== CELE_K08D8.6 – CUB-like domain-containing protein, Caenorhabditis elegans [G5ECH9] ==

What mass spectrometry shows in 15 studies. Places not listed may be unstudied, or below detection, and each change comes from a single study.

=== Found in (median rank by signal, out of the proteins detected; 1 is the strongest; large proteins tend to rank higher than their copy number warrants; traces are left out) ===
intestine	no. 480 of 2100 (1 study)
whole body	no. 1700 of 5100 (4 studies, 1600 to 3100)
young adult	no. 2200 of 5200 (2 studies, 2100 to 2400)
whole animal	no. 3100 of 5500 (2 studies, 2900 to 3300)
whole organism	no. 3100 of 5100 (3 studies, 1700 to 3100)

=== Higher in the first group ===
adult day 10 vs adult day 1, in single whole adult Caenorhabditis elegans worms: 1.6-fold (n=10)
L3 larvae (exiting dauer) vs dauer larvae, in whole daf-2(e1370) mutant Caenorhabditis elegans larvae: quantified only in L3 larva (n=3)
day 6 vs day 0, wild type, in insoluble protein aggregates from Caenorhabditis elegans: quantified only in wt D6 (n=3)
vhl-1(ok161) mutant vs wild type, in young adult Caenorhabditis elegans worms: 4-fold (n=3)
cisplatin (300 ug/ml, 6 h) vs untreated, in 1-day-old adult Caenorhabditis elegans wild-type worms: 1.4-fold (n=4)

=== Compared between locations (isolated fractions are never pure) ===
gonad vs intestine, single-worm tissue, in Caenorhabditis elegans: quantified only in intestine, 1 worm (n=6)
gonad vs intestine, tissue pooled from five worms, in Caenorhabditis elegans: quantified only in intestine, 5 worms (n=4)
gonad vs intestine, in Caenorhabditis elegans: quantified only in intestine (n=3)